Title: GJA5, Gap junction alpha-5 protein, Homo sapiens

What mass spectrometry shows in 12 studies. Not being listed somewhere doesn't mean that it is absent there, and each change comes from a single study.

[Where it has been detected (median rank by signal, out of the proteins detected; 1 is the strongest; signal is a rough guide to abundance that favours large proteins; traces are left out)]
- glomeruli | #1500 of 4000 (2 studies, 1300 to 1700)
- right atrial appendage | #1900 of 3900 (1 study)
- iPSC-derived endothelial cells | #3100 of 6700 (1 study)
- BT-20 cells | #5100 of 8100 (1 study)
- placenta barrier model | #4800 of 7200 (1 study)
- HUVEC | #5900 of 8500 (1 study)

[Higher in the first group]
- primary human coronary artery endothelial cells cultured for 7 days | 1% O2 vs 20% O2 for 7 days | quantified only in 1% O2 (n=5)
- human umbilical vein endothelial cells (HUVEC) cultured under flow or static conditions | laminar vs oscillatory shear stress | 3.1× (n=4)

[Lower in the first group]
- lung tissue of non-small cell lung cancer patients | lung tumor vs normal tumor-adjacent tissue | 1.8× (n=25)
- human umbilical vein endothelial cells (HUVEC) cultured under flow or static conditions | oscillatory shear stress vs static | 5× (n=4)

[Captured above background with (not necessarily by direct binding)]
- GFP-Trap pull-downs from lentivirally transduced human HUVECs | mEGFP-SEC22B pull-down vs mEGFP alone pull-down | 11× (n=3)

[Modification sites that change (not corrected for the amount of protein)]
- K130 ubiquitylation (GlyGly on lysine) (P36382): left atrial appendage tissue of patients undergoing cardiac valve surgery | atrial fibrillation vs sinus rhythm | 11× higher (n=3)